Free amino acids and related amines in liver of sedentary adult female F344 rats

Liver was collected from six-month-old female Fischer 344 rats that served as sedentary controls in an endurance training study. These controls were placed on a stationary treadmill for 15 minutes a day, five days a week, for eight weeks. Liver powder was homogenized, spiked with isotope-labelled standards and deproteinized. Free amino acids and related amines were then quantified by targeted LC-MS/MS.

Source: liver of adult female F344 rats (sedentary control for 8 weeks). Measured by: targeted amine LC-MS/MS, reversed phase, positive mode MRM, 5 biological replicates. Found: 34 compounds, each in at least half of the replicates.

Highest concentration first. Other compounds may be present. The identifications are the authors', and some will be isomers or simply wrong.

- Glutamine
- Taurine
- Glycine
- Alanine
- Serine
- Glutamic acid
- Aspartic acid
- Lysine
- Threonine
- Leucine
- Valine
- Ornithine
- Histidine
- Asparagine
- Tyrosine
- Isoleucine
- Proline
- beta-Alanine
- Phenylalanine
- Phosphoethanolamine
- Ethanolamine
- Methionine
- Cysteine
- 2-Aminobutyric acid
- Tryptophan
- Citrulline
- Sarcosine
- Cystathionine
- Arginine
- 1-Methylhistidine
- 4-Aminobutyric acid
- 2-Aminoadipic acid
- Hydroxyproline
- 3-Aminoisobutyric acid

Glutamine, taurine, glycine and alanine lead the list, as expected for liver, which uses glutamine and alanine to handle amino-acid nitrogen and glycine and taurine for bile-acid conjugation. Cysteine oxidizes readily during sample handling, so its measured free level may not reflect the level in the tissue.